NDUFA7 (Uncharacterized protein) in Canis lupus

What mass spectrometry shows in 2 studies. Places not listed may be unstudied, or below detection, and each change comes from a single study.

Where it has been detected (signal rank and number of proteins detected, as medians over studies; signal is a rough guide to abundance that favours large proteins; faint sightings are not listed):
- endothelial colony-forming cells	#4900 of 7200 (1 study)

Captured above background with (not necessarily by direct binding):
- anti-GFP pull-downs from MDCK-C7 cells expressing tagged human claudins or GFP | claudin 18.1 pull-down vs GFP alone | 2× (n=4)
- anti-GFP pull-downs from MDCK-C7 cells expressing tagged human claudins or GFP | claudin 18.2 pull-down vs GFP alone | 2.4× (n=4)